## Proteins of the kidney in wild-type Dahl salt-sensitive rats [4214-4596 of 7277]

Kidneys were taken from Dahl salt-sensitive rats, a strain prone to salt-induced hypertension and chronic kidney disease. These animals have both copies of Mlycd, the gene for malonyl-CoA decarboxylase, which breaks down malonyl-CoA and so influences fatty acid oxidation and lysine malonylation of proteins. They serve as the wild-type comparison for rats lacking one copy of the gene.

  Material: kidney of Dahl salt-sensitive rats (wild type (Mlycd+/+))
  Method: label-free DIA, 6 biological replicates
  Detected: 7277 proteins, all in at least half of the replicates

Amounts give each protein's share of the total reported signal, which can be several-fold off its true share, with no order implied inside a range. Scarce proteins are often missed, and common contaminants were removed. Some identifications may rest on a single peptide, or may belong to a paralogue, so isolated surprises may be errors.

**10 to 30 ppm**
A0A8I6AP98; Aldh18a1 (Delta-1-pyrroline-5-carboxylate synthase); Arb2a (ARB2 cotranscriptional regulator A); Arl2bp (ADP-ribosylation factor-like protein 2-binding protein); Casp1 (Caspase-1); Cdkn2aip (CDKN2A-interacting protein); Cuta (Protein CutA); Dnajb6 (DnaJ homolog subfamily B member 6); Ifit3 (Interferon-induced protein with tetratricopeptide repeats 3); Ighmbp2 (DNA-binding protein SMUBP-2); Mrpl35 (Large ribosomal subunit protein bL35m); Mtres1 (Mitochondrial transcription rescue factor 1); Naa20 (N-alpha-acetyltransferase 20); P16391 (RT1 class I histocompatibility antigen, AA alpha chain); Pard3 (Partitioning defective 3 homolog); Rftn1 (Raftlin lipid raft linker 1); Samd9l (Sterile alpha motif domain containing 9 like); Slmap (Sarcolemmal membrane-associated protein); Thap11 (THAP domain-containing protein 11); Vps13d (Vacuolar protein sorting 13 homolog D); Vrk1 (non-specific serine/threonine protein kinase); Zc3h15 (Zinc finger CCCH domain-containing protein 15).

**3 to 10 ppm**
A0A0G2K6C7; A0A8I5ZN24; A0A8I6A5U2; A0A8I6A880; A0A8I6AA17; A0A8I6AD02; A0A8I6GI64; Abhd1 (Protein ABHD1); Abhd10 (Palmitoyl-protein thioesterase ABHD10, mitochondrial); Abhd12 (Lysophosphatidylserine lipase ABHD12); Acat2 (Acetyl-CoA acetyltransferase, cytosolic); Acsl4 (Long-chain-fatty-acid--CoA ligase 4).
Actr6 (Actin related protein 6); Adgrf5 (Adhesion G protein-coupled receptor F5); Afap1l2 (Actin filament associated protein 1-like 2); Ag2 (Uncharacterized protein C11orf96 homolog); Agfg2 (ArfGAP with FG repeats 2); Ago2 (Protein argonaute-2); Ago3 (Protein argonaute-3); Ahctf1 (AT hook containing transcription factor 1); Ahsa2 (Activator of HSP90 ATPase homolog 2); Aktip (AKT-interacting protein); Alg11 (GDP-Man:Man(3)GlcNAc(2)-PP-Dol alpha-1,2-mannosyltransferase); Alg3 (Dol-P-Man:Man(5)GlcNAc(2)-PP-Dol alpha-1,3-mannosyltransferase).
Anapc2 (Anaphase-promoting complex subunit 2); Angptl7 (Angiopoietin like 7); Ankrd50 (Ankyrin repeat domain containing 50); Ap5z1 (Adaptor related protein complex 5 subunit zeta 1); Arhgap21 (Rho GTPase-activating protein 21); Arid1b (AT-rich interaction domain 1B); Arl6ip6 (ADP-ribosylation factor-like protein 6-interacting protein 6); Armc6 (Armadillo repeat containing 6); Armh3 (Armadillo-like helical domain containing 3); Ash2l (ASH2 like histone lysine methyltransferase complex subunit); Aspg (60 kDa lysophospholipase); Atp2a3 (Sarcoplasmic/endoplasmic reticulum calcium ATPase 3).
Atp6ap2 (Renin receptor); Atp9a (Phospholipid-transporting ATPase); Atxn2l (Ataxin 2-like); B0K034; B2RYL8; B2RYV0; B5DF48; B5DF57; Bax (Apoptosis regulator BAX); Bcar1 (Breast cancer anti-estrogen resistance protein 1); Bcl2l14 (Apoptosis facilitator Bcl-2-like protein 14); Blmh (Bleomycin hydrolase).
Brap (BRCA1-associated protein); Brcc3 (Lys-63-specific deubiquitinase BRCC36); Brk1 (Protein BRICK1); Bsnd (Barttin); C1h11orf58 (Small acidic protein); C1qa (Complement C1q subcomponent subunit A); C1qc (Complement C1q subcomponent subunit C); C2h1orf52 (Similar to human chromosome 1 open reading frame 52); Casp3 (Caspase-3); Casp9 (Caspase-9); Cbl (E3 ubiquitin-protein ligase CBL); Ccdc50 (Coiled-coil domain-containing protein 50).
Ccnk (Cyclin-K); Ccz1 (CCZ1 homolog, vacuolar protein trafficking and biogenesis associated); Cdc16 (CDC16 cell division cycle 16 homolog (S. cerevisiae)); Cdc42bpg (non-specific serine/threonine protein kinase); Cdk2 (Cyclin-dependent kinase 2); Cds2 (Phosphatidate cytidylyltransferase 2); Cib1 (Calcium and integrin-binding protein 1); Clasp2 (CLIP-associating protein 2); Clcn7 (H(+)/Cl(-) exchange transporter 7); Clic3 (Chloride intracellular channel 3); Cnot3 (CCR4-NOT transcription complex, subunit 3); Cnot6l (poly(A)-specific ribonuclease).
Cnpy3 (Protein canopy homolog 3); Cog1 (Conserved oligomeric Golgi complex subunit 1); Colec12 (Collectin-12); Commd6 (COMM domain-containing protein 6); Coq2 (4-hydroxybenzoate polyprenyltransferase, mitochondrial); Coq8b (Atypical kinase COQ8B, mitochondrial); Coro2b (Coronin); Cpsf4 (Cleavage and polyadenylation specificity factor subunit 4); Crabp1 (Cellular retinoic acid-binding protein 1); Creg1 (Cellular repressor of E1A-stimulated genes 1); Crls1 (Cardiolipin synthase (CMP-forming)); Csnk1d (Casein kinase I isoform delta).
Cyba (Cytochrome b-245 light chain); D3ZFQ1; D3ZUU6; D4A1A5; Dcaf11 (DDB1- and CUL4-associated factor 11); Dcaf8 (DDB1- and CUL4-associated factor 8); Dcun1d2 (DCN1-like protein); Dda1 (DET1- and DDB1-associated protein 1); Depdc7 (DEP domain-containing protein 7); Dlg2 (Disks large homolog 2); Dlg5 (Disks large homolog 5); Dlgap4 (Disks large-associated protein 4).
Dock11 (Dedicator of cytokinesis 11); Dph2 (2-(3-amino-3-carboxypropyl)histidine synthase subunit 2); Ears2 (Nondiscriminating glutamyl-tRNA synthetase EARS2, mitochondrial); Efcab8 (WD repeat-containing protein on Y chromosome); Egf (Pro-epidermal growth factor); Eif2ak4 (eIF-2-alpha kinase GCN2); Eipr1 (EARP and GARP complex-interacting protein 1); Eloc (Elongin-C); Emb (Embigin); Emx1 (Empty spiracles homeobox 1); Eno2 (Gamma-enolase); Enpp4 (bis(5'-adenosyl)-triphosphatase).
ENSRNOG00000063707 (Ig-like domain-containing protein); ENSRNOG00000064041 (Ig-like domain-containing protein); Epha5 (Ephrin type-A receptor 5); Ephx2 (Bifunctional epoxide hydrolase 2); Erg (ETS transcription factor ERG); Exoc6b (Exocyst complex component); F12 (Coagulation factor XII); F1M6Q2; F7EQF3; Fam120c (Family with sequence similarity 120 member C); Fbxo6 (F-box only protein 6); Fcsk (Fucose kinase).
Fip1l1 (Pre-mRNA 3'-end-processing factor FIP1); Fndc3a (Fibronectin type-III domain-containing protein 3A); Foxk1 (Forkhead box protein K1); Ftcd (Formimidoyltransferase-cyclodeaminase); Furin (Furin); Gab1 (GRB2-associated binding protein 1); Gabarapl1 (Gamma-aminobutyric acid receptor-associated protein-like 1); Gabarapl2 (Gamma-aminobutyric acid receptor-associated protein-like 2); Gabpa (GA binding protein transcription factor subunit alpha); Gba1 (Glucosylceramidase); Ggcx (Vitamin K-dependent gamma-carboxylase); Ggt5 (Glutathione hydrolase 5 proenzyme).
Ggta1 (N-acetyllactosaminide alpha-1,3-galactosyltransferase); Gimap4 (GTPase IMAP family member 4); Glrx (Glutaredoxin-1); Gmfg (Glia maturation factor gamma); Gnl2 (Nucleolar GTP-binding protein 2); Gnl3 (Guanine nucleotide-binding protein-like 3); Gnmt (Glycine N-methyltransferase); Golph3l (Golgi phosphoprotein 3-like); Gpr137b (G protein-coupled receptor 137B); Gsk3a (Glycogen synthase kinase-3 alpha); Gsta6 (Glutathione S-transferase A6); Gstm5 (Glutathione S-transferase Mu 5).
Gtpbp3 (5-taurinomethyluridine-[tRNA] synthase subunit GTPB3, mitochondrial); Gypc (Glycophorin-C); Hdgfl2 (Hepatoma-derived growth factor-related protein 2); Higd2a (HIG1 hypoxia inducible domain family, member 2A); Hikeshi (Protein Hikeshi); Hs2st1 (Heparan sulfate 2-O-sulfotransferase 1); Htatip2 (Protein HTATIP2); Igbp1 (Immunoglobulin-binding protein 1); Igh-1a (Ig gamma-2B chain C region); Immp1l (Mitochondrial inner membrane protease subunit); Inhca (Inhibitor of carbonic anhydrase); Inpp5f (Inositol polyphosphate-5-phosphatase F).
Ints9 (Integrator complex subunit 9); Ip6k1 (Inositol hexakisphosphate kinase 1); Iqsec2 (IQ motif and Sec7 domain ArfGEF 2); Isoc2 (Isochorismatase domain-containing protein 2); Itfg1 (T-cell immunomodulatory protein); Kcnj15 (ATP-sensitive inward rectifier potassium channel 15); Kcnj16 (Inward rectifier potassium channel 16); Kiaa0319l (KIAA0319 like); Kif16b (Kinesin family member 16B); Kif3b (Kinesin-like protein); Kxd1 (KxDL motif-containing protein 1); L1cam (Neural cell adhesion molecule L1).
Larp4b (La ribonucleoprotein 4B); Lbp (Lipopolysaccharide-binding protein); Lmbrd1 (Lysosomal cobalamin transport escort protein LMBD1); LOC120098305 (DNA-directed RNA polymerases I, II, and III subunit RPABC3); Lpxn (Leupaxin); Lrch3 (Leucine rich repeats and calponin homology domain containing 3); Lsp1 (Lymphocyte-specific protein 1); Magi1 (Membrane-associated guanylate kinase, WW and PDZ domain-containing protein 1); Map1b (Microtubule-associated protein 1B); Map1s (Microtubule-associated protein 1S); Map2 (Microtubule-associated protein 2); Masp2 (Mannan-binding lectin serine protease 2).
Mb21d2 (Nucleotidyltransferase MB21D2); Mbnl2 (Muscleblind-like protein 2); Mcat (Malonyl-CoA-acyl carrier protein transacylase); Mcm5 (DNA replication licensing factor MCM5); Meaf6 (Chromatin modification-related protein MEAF6); Mertk (Tyrosine-protein kinase Mer); Mfap3l (Microfibrillar-associated protein 3-like); Mff (Mitochondrial fission factor); Mfsd10 (Major facilitator superfamily domain containing 10); Mgat1 (Alpha-1,3-mannosyl-glycoprotein 2-beta-N-acetylglucosaminyltransferase); Minpp1 (Multiple inositol polyphosphate phosphatase 1); Mob3b (MOB kinase activator 3B).
Mob4 (MOB-like protein phocein); Mras (Ras-related protein M-Ras); Mrfap1 (MORF4 family-associated protein 1); Mrpl17 (Large ribosomal subunit protein bL17m); Mrto4 (Ribosome assembly factor mrt4); Mtif3 (Translation initiation factor IF-3, mitochondrial); Mtmr3 (Phosphatidylinositol-3,5-bisphosphate 3-phosphatase MTMR3); Mtrf1l (Peptide chain release factor 1-like, mitochondrial); Nars2 (Asparaginyl-tRNA synthetase); Nbeal1 (Neurobeachin-like 1); Ncbp3 (Nuclear cap-binding protein subunit 3); Nedd4l (HECT-type E3 ubiquitin transferase).
Neo1 (Neogenin); Nfya (Nuclear transcription factor Y subunit alpha); Nr3c1 (Glucocorticoid receptor); Nrm (Nurim); Ntn1 (Netrin-1); Nup133 (Nuclear pore complex protein Nup133); Osgepl1 (tRNA N6-adenosine threonylcarbamoyltransferase, mitochondrial); P80349 (Fuctinin-3); Pacc1 (Proton-activated chloride channel); Pard3b (Par-3 family cell polarity regulator beta); Parp9 (Poly (ADP-ribose) polymerase family, member 9); Parvb (Parvin, beta).
Patl1 (Protein PAT1 homolog 1); Pbrm1 (Polybromo 1); Pcyox1l (Pcyox1l protein); Pdcd11 (Protein RRP5 homolog); Pde2a (cGMP-dependent 3',5'-cyclic phosphodiesterase); Pds5a (Sister chromatid cohesion protein PDS5 homolog A); Pes1 (Pescadillo homolog); Pex12 (Peroxisome assembly protein 12); Pgm5 (Phosphoglucomutase-like protein 5); Phaf1 (Phagosome assembly factor 1); Pkp2 (Plakophilin-2); Plcd1 (1-phosphatidylinositol 4,5-bisphosphate phosphodiesterase delta-1).
Plcg2 (1-phosphatidylinositol 4,5-bisphosphate phosphodiesterase gamma-2); Plekha1 (Pleckstrin homology domain containing A1); Plekhh2 (Pleckstrin homology, MyTH4 and FERM domain containing H2); Plekhh3 (Pleckstrin homology domain-containing family H member 3); Plekhm2 (Pleckstrin homology domain-containing family M member 2); Plin2 (Perilipin); Plod1 (Procollagen-lysine,2-oxoglutarate 5-dioxygenase 1); Pno1 (RNA-binding protein PNO1); Pnpla7 (Patatin-like phospholipase domain-containing protein 7); Polb (DNA polymerase beta); Pon1 (Serum paraoxonase/arylesterase 1); Ppie (Peptidyl-prolyl cis-trans isomerase E).
Ppip5k2 (Inositol hexakisphosphate and diphosphoinositol-pentakisphosphate kinase); Ppm1f (Protein phosphatase 1F); Ppp1r12b (Protein phosphatase 1 regulatory subunit); Ppp1r9b (Neurabin-2); Pptc7 (Protein phosphatase); Prmt3 (Protein arginine N-methyltransferase 3); Prrc2a (Protein PRRC2A); Psmb9 (Proteasome subunit beta type-9); Psme1-ps1 (Proteasome activator complex subunit 1); Ptpn9 (Tyrosine-protein phosphatase non-receptor type 9); Ptprm (protein-tyrosine-phosphatase); Pum2 (Pumilio RNA-binding family member 2).
Q5BJS6; Q5M849; Q5RJK9; Q6AY64 (UPF0669 protein C6orf120 homolog); Q6AYA4; Q6P691; Rab33b (small monomeric GTPase); Rabgap1l (RAB GTPase activating protein 1-like); Rars2 (Probable arginine--tRNA ligase, mitochondrial); Rbm26 (RNA binding motif protein 26); Rbms1 (RNA-binding motif, single-stranded-interacting protein 1); Rbsn (Rabenosyn, RAB effector).
Rgs10 (Regulator of G-protein signaling 10); Riox2 (Ribosomal oxygenase 2); Ripor1 (Rho family-interacting cell polarization regulator 1); Rit1 (small monomeric GTPase); Rnf181 (E3 ubiquitin-protein ligase RNF181); Rpa1 (Replication protein A subunit); Rpa2 (Replication protein A 32 kDa subunit); Rpa3l1 (Replication protein A 14 kDa subunit); Rps26 (Small ribosomal subunit protein eS26); Rtf1 (RNA polymerase-associated protein RTF1 homolog); Rxra (Retinoic acid receptor RXR-alpha); Scaf4 (SR-related and CTD-associated factor 4).
Scamp1 (Secretory carrier-associated membrane protein 1); Sdf4 (45 kDa calcium-binding protein); Sdhaf3 (Succinate dehydrogenase assembly factor 3, mitochondrial); Sec14l1 (SEC14-like protein 1); Selenop (Selenoprotein P); Sema3g (Semaphorin 3G); Sf3a2 (Splicing factor 3A subunit 2); Sgk2 (Serine/threonine-protein kinase Sgk2); Sh3d19 (SH3 domain containing 19); Shoc2 (Leucine-rich repeat protein SHOC-2); Slc25a21 (Mitochondrial 2-oxodicarboxylate carrier); Slc25a40 (Mitochondrial glutathione transporter SLC25A40).
Slc25a46 (Mitochondrial outer membrane protein SLC25A46); Slc26a11 (Sodium-independent sulfate anion transporter); Slc29a3 (Equilibrative nucleoside transporter 3); Slc2a5 (Solute carrier family 2, facilitated glucose transporter member 5); Slc35a3 (UDP-N-acetylglucosamine transporter); Slc35d1 (Solute carrier family 35 member D1); Slc44a3 (Choline transporter-like protein 3); Slc5a11 (Sodium/myo-inositol cotransporter 2); Slc7a9 (b(0,+)-type amino acid transporter 1); Slc9a6 (Sodium/hydrogen exchanger 6); Smtn (Smoothelin); Smtnl2 (Smoothelin-like 2).
Smyd1 ([histone H3]-lysine(4) N-trimethyltransferase); Spag7 (Sperm-associated antigen 7); Ssbp3 (Single-stranded DNA-binding protein 3); Stard7 (StAR-related lipid transfer protein 7, mitochondrial); Stim2 (Stromal interaction molecule 2); Strbp (Spermatid perinuclear RNA-binding protein); Stx17 (Syntaxin-17); Stx18 (Syntaxin-18); Stxbp4 (Syntaxin binding protein 4); Suds3 (SDS3 homolog, SIN3A corepressor complex component); Sult2b1 (Sulfotransferase 2B1); Swi5 (DNA repair protein SWI5 homolog).
Syne3 (Spectrin repeat containing, nuclear envelope family member 3); Tbc1d8b (TBC1 domain family member 8B); Tcof1 (Treacle ribosome biogenesis factor 1); Tgfbr1 (TGF-beta receptor type-1); Thap4 (Peroxynitrite isomerase THAP4); Tmed2 (Transmembrane emp24 domain-containing protein 2); Tmem192 (Transmembrane protein 192); Tmem26 (Transmembrane protein 26); Tmod2 (Tropomodulin-2); Tmsb10 (Thymosin beta-10); Tnpo2 (Transportin 2); Top3b (DNA topoisomerase).
Tp53bp1 (TP53-binding protein 1); Trappc13 (Trafficking protein particle complex subunit 13); Trappc6a (Trafficking protein particle complex subunit 6A); Tspan14 (Tetraspanin); Tstd3 (Thiosulfate sulfurtransferase like domain containing 3); Ttyh3 (Protein tweety homolog); Tubgcp3 (Tubulin gamma complex component 3); Txnl4a (N-terminal amino-acid N(alpha)-acetyltransferase NatA); Ubac2 (Ubiquitin-associated domain-containing protein 2); Ube2g1 (Ubiquitin-conjugating enzyme E2 G1); Ube4b (Ubiquitin conjugation factor E4); Ubiad1 (UbiA prenyltransferase domain-containing protein 1).
Ubr2 (E3 ubiquitin-protein ligase); Ubr5 (E3 ubiquitin-protein ligase UBR5); Urod (Uroporphyrinogen decarboxylase); Usf2 (Upstream stimulatory factor 2); Usp39 (Ubiquitin carboxyl-terminal hydrolase 39); Usp40 (Ubiquitin carboxyl-terminal hydrolase 40); Usp6nl (USP6 N-terminal-like protein); Vps28 (Vacuolar protein sorting-associated protein 28 homolog); Vps29 (Vacuolar protein sorting-associated protein 29); Vps8 (Vacuolar protein sorting-associated protein 8 homolog); Wdr12 (Ribosome biogenesis protein WDR12); Wdr20 (WD repeat domain 20).
Wdr26 (WD repeat-containing protein 26); Wdr43 (WD repeat-containing protein 43); Wdr5 (WD repeat-containing protein 5); Wnk1 (Serine/threonine-protein kinase WNK1); Wwox (WW domain-containing oxidoreductase); Xiap (E3 ubiquitin-protein ligase XIAP); Xrn1 (5'-3' exoribonuclease 1); Yif1b (Protein YIF1B); Yy1 (Transcription factor YY2); Zbtb20 (Zinc finger and BTB domain containing 20); Zbtb7a (Zinc finger and BTB domain-containing protein 7A); Zfand2b (AN1-type zinc finger protein 2B).
Zhx3 (Zinc fingers and homeoboxes protein 3).